# EMILIN2 Uncharacterized protein, Gallus gallus [A0A1D5P4I7]

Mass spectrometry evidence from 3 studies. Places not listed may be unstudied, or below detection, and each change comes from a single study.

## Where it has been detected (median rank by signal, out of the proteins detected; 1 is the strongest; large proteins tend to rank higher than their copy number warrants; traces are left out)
bursa of Fabricius (Gallus gallus with Reticuloendotheliosis virus) — rank 1100 of 5600 (1 study)

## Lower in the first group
day 15 vs day 1 of chondrogenic culture [chondrogenic micromass cultures from chicken embryonic limb bud chondroprogenitor cells]: 3.9-fold (n=3)
day 6 vs day 1 of chondrogenic culture [chondrogenic micromass cultures from chicken embryonic limb bud chondroprogenitor cells]: 2.1-fold (n=3)

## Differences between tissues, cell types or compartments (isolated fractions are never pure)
migrasomes (collagen) vs cell body [Gallus gallus embryo cells]: 2.1-fold higher (n=3)
migrasomes (trypsin) vs cell body [Gallus gallus embryo cells]: 1.8-fold higher (n=2)